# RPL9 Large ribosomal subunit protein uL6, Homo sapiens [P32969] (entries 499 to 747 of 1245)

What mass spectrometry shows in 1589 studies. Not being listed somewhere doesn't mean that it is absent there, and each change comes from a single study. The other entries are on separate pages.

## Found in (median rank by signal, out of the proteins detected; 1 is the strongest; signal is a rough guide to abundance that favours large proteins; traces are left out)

* PL-21 cells; no. 560 of 5700 (1 study)
* 92-1 cells; no. 400 of 2900 (1 study)
* cortical organoids; no. 520 of 4800 (5 studies, 420 to 2100)
* acute myeloid leukemia cells; no. 490 of 4300 (1 study)
* U-87 MG cells; no. 530 of 5200 (4 studies, 340 to 710)
* ovarian carcinoma; no. 500 of 4400 (1 study)
* HFF-1 cells (Homo sapiens with Monkeypox virus); no. 410 of 3000 (1 study)
* OKF6/TERT1 cells; no. 480 of 4100 (1 study)
* Panc 10.05 cells; no. 560 of 5500 (1 study)
* melanoma; no. 640 of 7300 (3 studies, 420 to 920)
* nasal epithelium ALI culture; no. 490 of 4300 (1 study)
* stem cell-derived cardiomyocyte aggregates; no. 470 of 4000 (1 study)
* H1688 cells; no. 350 of 2200 (1 study)
* synovial membrane; no. 630 of 7000 (1 study)
* HFFF2 cells; no. 620 of 6700 (1 study)
* QH cells; no. 450 of 3500 (1 study)
* thoracic aorta; no. 630 of 6800 (1 study)
* liver metastasis; no. 640 of 7000 (1 study)
* intervertebral disc (Homo sapiens with Mycobacterium tuberculosis); no. 290 of 1400 (1 study)
* iPSC-derived myoblasts; no. 580 of 5700 (1 study)
* medulloblastoma; no. 680 of 7700 (2 studies, 490 to 860)
* UPMM2 cells; no. 420 of 3000 (1 study)
* myospheres; no. 380 of 2500 (1 study)
* Mono-Mac-6 cells; no. 600 of 6000 (1 study)
* NBL-S cells; no. 480 of 3900 (1 study)
* A-498 cells; no. 570 of 5300 (2 studies, 300 to 830)
* differentiated neural progenitor cells; no. 600 of 5900 (1 study)
* choroid plexus organoids; no. 630 of 6300 (1 study)
* nasal epithelium ALI culture (Homo sapiens with Severe acute respiratory syndrome coronavirus 2); no. 520 of 4300 (1 study)
* monocyte-derived macrophages; no. 520 of 4300 (9 studies, middle half 350 to 1000)
* jejunal mucosa; no. 640 of 6400 (1 study)
* C1R cells; no. 380 of 2200 (1 study)
* mature scar; no. 300 of 1400 (1 study)
* endothelial colony forming cells; no. 730 of 8300 (1 study)
* bronchial epithelial cells (Homo sapiens with Severe acute respiratory syndrome-related coronavirus); no. 590 of 5400 (1 study)
* intestinal organoid monolayers (Homo sapiens with microbial community); no. 640 of 6300 (1 study)
* pericytes; no. 650 of 6500 (1 study)
* intracellular in epithelial cells (Pseudomonas aeruginosa with Homo sapiens); no. 520 of 4200 (1 study)
* CFPAC-1 cells; no. 380 of 2200 (2 studies, 370 to 380)
* gingival epithelial cells; no. 270 of 1100 (1 study)
* glioblastoma stem cells; no. 440 of 2900 (2 studies, 240 to 640)
* N/TERT-1 keratinocytes; no. 670 of 6900 (1 study)
* UPMD2 cells; no. 460 of 3200 (1 study)
* amnion; no. 370 of 2100 (1 study)
* PeTa cells; no. 490 of 3700 (1 study)
* neuroepithelial stem cells; no. 460 of 3200 (1 study)
* HepaRG cells; no. 380 of 2200 (3 studies, 320 to 420)
* iPSC-derived macrophages; no. 550 of 4500 (4 studies, 310 to 720)
* Capan-2 cells; no. 400 of 2400 (3 studies, 380 to 460)
* SET-2 cells; no. 630 of 5900 (1 study)
* RD cells (Homo sapiens with Enterovirus A71); no. 420 of 2600 (1 study)
* WI-38 cells; no. 410 of 2500 (1 study)
* conventional CD4+ T cells; no. 450 of 3000 (1 study)
* NLF cells; no. 490 of 3600 (1 study)
* primary hepatocytes; no. 580 of 4900 (3 studies, 550 to 620)
* LN-18 cells; no. 390 of 2300 (1 study)
* iPSC-derived neural stem cells (Homo sapiens with Zika virus); no. 320 of 1500 (1 study)
* myoblasts; no. 430 of 2700 (2 studies, 350 to 510)
* RPTEC/TERT1 cells; no. 480 of 3300 (2 studies, 360 to 600)
* HLE-B3 cells; no. 560 of 4600 (1 study)
* bronchial epithelial cells (Homo sapiens with Severe acute respiratory syndrome coronavirus 2); no. 610 of 5400 (1 study)
* bone marrow plasma cells; no. 580 of 4900 (2 studies, 350 to 820)
* CaOV3 cells; no. 590 of 5000 (1 study)
* UPMM3 cells; no. 470 of 3200 (1 study)
* intrahepatic cholangiocarcinoma cell lines; no. 430 of 2700 (1 study)
* LM3 cells; no. 610 of 5300 (1 study)
* Tig120 fibroblasts; no. 490 of 3500 (1 study)
* proximal tubular epithelial cells; no. 670 of 6400 (1 study)
* ovary; no. 510 of 3600 (2 studies, 380 to 630)
* A549 cells (Homo sapiens with Simian adenovirus Y25 with Severe acute respiratory syndrome coronavirus 2); no. 680 of 6400 (1 study)
* iPSC-derived microglia; no. 590 of 4800 (4 studies, 420 to 1400)
* perirhinal cortex; no. 600 of 4900 (1 study)
* granulosa cells; no. 540 of 4000 (4 studies, 260 to 720)
* skin-derived mast cells; no. 550 of 4100 (1 study)
* THP-1 macrophages (Homo sapiens with Vaccinia virus); no. 730 of 7200 (1 study)
* gingival crevicular fluid (Homo sapiens with microbial community); no. 430 of 2500 (1 study)
* bone marrow stromal stem cells; no. 520 of 3700 (1 study)
* HCT-15 cells; no. 670 of 5900 (2 studies, 240 to 1100)
* glioblastoma tumor; no. 490 of 3100 (1 study)
* cartilage chondrocytes; no. 480 of 3100 (1 study)
* entorhinal cortex; no. 600 of 4800 (1 study)
* SK-N-BE(2) cells; no. 710 of 6600 (2 studies, 300 to 1100)
* Expi293F cells; no. 510 of 3400 (1 study)
* endometrial organoids; no. 280 of 1100 (1 study)
* BT-549 cells; no. 670 of 5900 (4 studies, 480 to 930)
* AML cells; no. 670 of 5800 (4 studies, 260 to 850)
* Huh7 cells (Homo sapiens with SARS coronavirus); no. 710 of 6500 (1 study)
* lung tumor; no. 600 of 4700 (5 studies, 380 to 1100)
* myoblasts (Homo sapiens with Zika virus); no. 510 of 3300 (1 study)
* GSC456 glioblastoma stem cells; no. 740 of 7000 (1 study)
* urinary bladder; no. 490 of 3100 (2 studies, 400 to 580)
* MRC-5 cells (Homo sapiens with Simian adenovirus Y25 with Severe acute respiratory syndrome coronavirus 2); no. 690 of 5900 (1 study)
* OSU-CLL cells; no. 260 of 840 (1 study)
* paraganglioma; no. 520 of 3500 (1 study)
* endothelial cells; no. 460 of 2700 (2 studies, 450 to 470)
* skin; no. 500 of 3200 (12 studies, middle half 460 to 1100)
* Huh7 cells (Homo sapiens with Poliovirus); no. 380 of 1800 (1 study)
* OMM2.3 cells; no. 520 of 3300 (1 study)
* UM-UC-3 cells; no. 580 of 4100 (2 studies, 330 to 840)
* brown adipocytes; no. 500 of 3100 (1 study)
* prostate tumor xenograft; no. 350 of 1500 (1 study)
* colon; no. 600 of 4300 (8 studies, middle half 470 to 710)
* epidermis; no. 400 of 1900 (5 studies, 200 to 980)
* pancreatic islets; no. 630 of 4700 (3 studies, 590 to 650)
* induced neurons; no. 700 of 5900 (5 studies, 480 to 2200)
* OCI cells; no. 490 of 2900 (1 study)
* regulatory T cells; no. 520 of 3100 (1 study)
* lung alveoli; no. 380 of 1700 (1 study)
* glioblastoma cells; no. 560 of 3600 (7 studies, 270 to 1500)
* U1 cells (Homo sapiens with Human immunodeficiency virus 1); no. 750 of 6400 (1 study)
* C-33 A cells; no. 350 of 1400 (1 study)
* bladder cancer cell lines; no. 660 of 4900 (1 study)
* jejunal enterocytes; no. 740 of 6200 (1 study)
* small intestine epithelium; no. 280 of 890 (1 study)
* breast tumor; no. 540 of 3200 (9 studies, middle half 480 to 580)
* CD3+ T cells; no. 530 of 3100 (1 study)
* placental villi (Homo sapiens with Zika virus); no. 540 of 3200 (1 study)
* high-grade glioma; no. 560 of 3500 (2 studies, 230 to 900)
* pancreatic neuroendocrine neoplasm; no. 800 of 7000 (1 study)
* kidney tubulointerstitium; no. 800 of 6800 (1 study)
* brain microvascular endothelial cells; no. 680 of 4900 (5 studies, 450 to 1100)
* thymus; no. 540 of 3100 (1 study)
* myocardium; no. 520 of 2800 (1 study)
* testicular peritubular cells; no. 500 of 2600 (2 studies, 420 to 580)
* embryo; no. 340 of 1200 (1 study)
* pancreatic ductal adenocarcinoma cells; no. 380 of 1400 (1 study)
* tonsil; no. 600 of 3600 (2 studies, 260 to 940)
* podocytes; no. 520 of 2700 (2 studies, 330 to 700)
* bronchial epithelial cells; no. 610 of 3700 (3 studies, 120 to 660)
* iPSC-derived neural stem cells; no. 390 of 1500 (1 study)
* SK-OV-3 cells; no. 590 of 3400 (6 studies, 290 to 1000)
* HFFF-TERT fibroblasts (Homo sapiens with Human betaherpesvirus 5); no. 850 of 7000 (2 studies, 820 to 880)
* ovarian clear cell carcinoma cells; no. 800 of 6100 (1 study)
* dermal lymphatic endothelial cells; no. 700 of 4600 (1 study)
* placental villi; no. 590 of 3200 (1 study)
* liver; no. 710 of 4700 (21 studies, middle half 540 to 870)
* trophoblast stem cells; no. 750 of 5200 (2 studies, 300 to 1200)
* esophagus; no. 550 of 2800 (6 studies, 360 to 740)
* iris; no. 550 of 2800 (1 study)
* pheochromocytoma cells; no. 630 of 3600 (1 study)
* carotid atherosclerotic plaque; no. 700 of 4400 (1 study)
* DKFZ-BT66 cells; no. 800 of 5700 (1 study)
* tumor-associated macrophages; no. 730 of 4700 (2 studies, 270 to 1200)
* iPSC-derived cortical neurons; no. 800 of 5500 (2 studies, 420 to 1200)
* B cells; no. 750 of 4900 (2 studies, 160 to 1300)
* B-ALL cells; no. 460 of 1800 (1 study)
* retinal pigment epithelium; no. 910 of 7100 (1 study)
* BT-474 cells; no. 830 of 5800 (4 studies, 300 to 920)
* adrenal gland; no. 860 of 6300 (3 studies, 740 to 860)
* LN-229 cells; no. 490 of 2000 (2 studies, 310 to 660)
* sonicate fluid; no. 570 of 2700 (1 study)
* UMRC-2 cells; no. 540 of 2400 (1 study)
* HEK293T cells (Homo sapiens with Human immunodeficiency virus 2); no. 320 of 820 (1 study)
* menstrual blood-derived mesenchymal stem cells; no. 400 of 1300 (1 study)
* pancreatic tumor; no. 790 of 5100 (4 studies, 420 to 1700)
* brainstem organoids; no. 610 of 3000 (1 study)
* neuroblastoma cells; no. 580 of 2700 (2 studies, 540 to 620)
* tumor; no. 880 of 6200 (1 study)
* dental pulp stem cells; no. 740 of 4400 (1 study)
* astrocytes (Homo sapiens with Severe acute respiratory syndrome coronavirus 2); no. 840 of 5600 (1 study)
* RT-112 cells; no. 570 of 2600 (2 studies, 400 to 750)
* kidney tubules; no. 800 of 5000 (1 study)
* sensorimotor cortex; no. 640 of 3200 (1 study)
* hepatocytes; no. 680 of 3500 (7 studies, 500 to 820)
* medial ganglionic eminence; no. 320 of 760 (1 study)
* subcutaneous adipose tissue; no. 720 of 3900 (3 studies, 630 to 1100)
* coronary artery smooth muscle cells; no. 690 of 3600 (2 studies, 640 to 740)
* OCI-Ly1 cells; no. 1000 of 7900 (1 study)
* iPSC-derived neural stem cells (Homo sapiens with Dengue virus); no. 440 of 1500 (1 study)
* prostate tumor orthograft (Homo sapiens with Mus musculus); no. 620 of 3000 (1 study)
* meningioma; no. 460 of 1600 (2 studies)
* adipocytes; no. 710 of 3700 (2 studies, 490 to 920)
* colon cancer cells; no. 900 of 6100 (1 study)
* 2-cell embryo; no. 900 of 6100 (1 study)
* astrocytes; no. 730 of 4000 (3 studies, 610 to 780)
* pericytes (Homo sapiens with Human immunodeficiency virus 1 with Severe acute respiratory syndrome coronavirus 2); no. 940 of 6500 (1 study)
* SGBS preadipocytes; no. 600 of 2600 (1 study)
* HFFF-TERT fibroblasts (Homo sapiens with human cytomegalovirus); no. 890 of 5800 (1 study)
* articular cartilage; no. 730 of 3800 (2 studies, 350 to 1100)
* MO3.13 cells; no. 500 of 1800 (4 studies, 170 to 660)
* maternal-fetal contact region; no. 410 of 1200 (1 study)
* trigeminal ganglion; no. 560 of 2300 (1 study)
* Burkitt lymphoma tumor; no. 820 of 4900 (1 study)
* MCF7-TR cells; no. 660 of 3100 (1 study)
* astrocytes (Homo sapiens with Human immunodeficiency virus 1 with Severe acute respiratory syndrome coronavirus 2); no. 890 of 5600 (1 study)
* middle temporal gyrus; no. 680 of 3200 (1 study)
* BeWo b30 cells; no. 760 of 4000 (1 study)
* SU.86.86 cells; no. 1100 of 7900 (1 study)
* pericytes (Homo sapiens with Severe acute respiratory syndrome coronavirus 2); no. 970 of 6500 (1 study)
* peripheral blood leukocytes; no. 770 of 4100 (1 study)
* pluripotent stem cell-derived neurons; no. 770 of 4100 (1 study)
* KYSE-270 cells; no. 1100 of 8300 (1 study)
* ABC-1 cells; no. 700 of 3300 (1 study)
* duodenum; no. 440 of 1300 (2 studies, 390 to 500)
* endometrium; no. 770 of 4000 (1 study)
* iPSC-derived neuronal cells; no. 1100 of 7600 (1 study)
* iPSC-derived neural cells; no. 1100 of 8300 (1 study)
* neural stem cell spheroids; no. 640 of 2600 (1 study)
* foreskin fibroblasts; no. 680 of 3000 (3 studies, 380 to 2200)
* RMG-1 cells; no. 630 of 2500 (1 study)
* pancreatic stroma; no. 910 of 5300 (1 study)
* lung; no. 710 of 3200 (8 studies, middle half 560 to 1300)
* EBC-1 cells; no. 890 of 5000 (2 studies, 720 to 1100)
* spleen; no. 720 of 3200 (1 study)
* lung airway cells; no. 490 of 1500 (1 study)
* skeletal muscle fibers; no. 570 of 2000 (7 studies, 240 to 1200)
* SW1710 cells; no. 640 of 2500 (1 study)
* 1411H cells; no. 580 of 2100 (1 study)
* epidermal keratinocytes; no. 690 of 2900 (3 studies, 320 to 710)
* liver spheroids; no. 780 of 3700 (2 studies, 400 to 1200)
* H292 cells; no. 520 of 1700 (1 study)
* thyroid gland; no. 810 of 4000 (3 studies, 490 to 1000)
* fibroblasts (Homo sapiens with Murine respirovirus); no. 1100 of 7300 (1 study)
* HEK293T cells (Homo sapiens with Human immunodeficiency virus 1); no. 390 of 890 (1 study)
* LX-2 cells; no. 1100 of 7300 (2 studies, 340 to 1900)
* differentiated neurons; no. 760 of 3200 (1 study)
* SiHa cells; no. 520 of 1400 (1 study)
* ReN-derived astrocytes; no. 660 of 2300 (1 study)
* pancreatic tumor stroma; no. 600 of 1900 (1 study)
* ileum; no. 820 of 3500 (1 study)
* bone marrow stromal cells; no. 730 of 2800 (2 studies, 550 to 920)
* chronic lymphocytic leukemia cells; no. 860 of 3800 (3 studies, 590 to 2500)
* aortic valve; no. 860 of 3800 (1 study)
* fibroblastic foci; no. 620 of 2000 (2 studies, 320 to 930)
* monocytes; no. 760 of 3000 (3 studies, 290 to 830)
* internal thoracic artery endothelial cells; no. 780 of 3000 (1 study)
* iPSC-derived astrocytes (Homo sapiens with JC polyomavirus); no. 1200 of 7600 (1 study)
* visceral adipose tissue; no. 690 of 2400 (2 studies, 650 to 740)
* saliva; no. 500 of 1200 (1 study)
* coronary artery; no. 430 of 880 (1 study)
* striatum; no. 420 of 840 (1 study)
* BPH1 cells; no. 580 of 1600 (1 study)
* TT cells; no. 1300 of 8100 (1 study)
* breast; no. 750 of 2600 (5 studies, 630 to 1400)
* tear fluid; no. 820 of 3100 (3 studies, 480 to 1300)
* breast lobules; no. 440 of 900 (1 study)
* stem cell-derived islets; no. 1000 of 4700 (1 study)
* HCA2 fibroblasts; no. 660 of 2000 (1 study)
* lateral ganglionic eminence; no. 410 of 770 (1 study)
* SW480 and SW620 cells; no. 900 of 3700 (1 study)
* semen; no. 630 of 1800 (1 study)
* temporal cortex; no. 1000 of 4800 (2 studies, 960 to 1100)
* kidney; no. 850 of 3200 (7 studies, 370 to 2600)
* oral squamous cell carcinoma tissue; no. 620 of 1700 (1 study)
* differentiated SH-SY5Y cells; no. 550 of 1300 (1 study)
* colon mucosa; no. 930 of 3700 (4 studies, 570 to 1300)
* dorsal subventricular zone; no. 420 of 770 (1 study)
* ascending colon; no. 720 of 2300 (1 study)
* prostate; no. 760 of 2500 (3 studies, 400 to 960)